## Small molecules in serum of female SCID mice on a standard chow diet (LC-TOFMS, negative mode)

Serum from young female CB-17 SCID mice kept on a standard soy- and grain-based chow for two weeks was extracted, stripped of phospholipids, and analysed by reversed-phase LC-TOFMS in negative ion mode. This mode mainly captures free fatty acids, oxidised fatty acids, bile acids and sulfated sterols. Compound names are putative library matches.

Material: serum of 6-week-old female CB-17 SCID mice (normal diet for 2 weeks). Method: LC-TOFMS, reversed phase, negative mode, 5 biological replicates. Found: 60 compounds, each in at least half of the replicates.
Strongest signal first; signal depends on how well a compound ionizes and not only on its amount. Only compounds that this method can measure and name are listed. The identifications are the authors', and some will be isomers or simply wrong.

1. Linoleic acid
2. DHA
3. Cholesterol sulfate
4. Oleic acid
5. Arachidonic acid
6. FA 18:3
7. FA 22:5
8. Palmitic acid
9. 15-HETE
10. EPA
11. Palmitoleic acid
12. Stearic acid
13. FA 22:4
14. Dihomo-gamma-linolenic acid
15. FA 20:1
16. FA 20:3
17. Taurocholic acid
18. Taurodeoxycholic acid
19. FA 20:2
20. FA 14:3
21. Deoxycholic acid
22. Myristic acid
23. FA 17:0
24. FA 24:5
25. Daidzein
26. FA 17:1
27. Stearidonic acid
28. FA 16:2
29. Tauroursodeoxycholic acid
30. FA 19:1
31. Arachidic acid
32. FA 16:3
33. Erucic acid
34. FA 14:1
35. Pentadecanoic acid
36. Cholic acid
37. FA 19:0
38. FA 19:2
39. 3-Hydroxytetradecanoic acid
40. FA 22:3
41. FA 24:4
42. Genistein
43. FA 24:1
44. Taurochenodeoxycholic acid
45. FA 14:2
46. FA 17:2
47. Hyodeoxycholic acid
48. Behenic acid
49. LTB4
50. FA 12:0
51. FA 22:2
52. FA 15:0
53. LPA 14:0 [found in 3 of 5]
54. Lithocholic acid [found in 4 of 5]
55. FA 15:1
56. FA 13:0
57. FA 24:2
58. FA 24:0
59. 19-Methylarachidic acid [found in 4 of 5]
60. Taurolithocholic acid [found in 3 of 5]

Free fatty acids dominate, led by linoleic acid, DHA, oleic and arachidonic acid, with the omega-3 fatty acids EPA and FA 22:5 also prominent, as expected for a chow containing fish meal. Bile acids appear mostly as taurine conjugates, which is typical of mice. Daidzein and genistein are soy isoflavones taken up from the diet.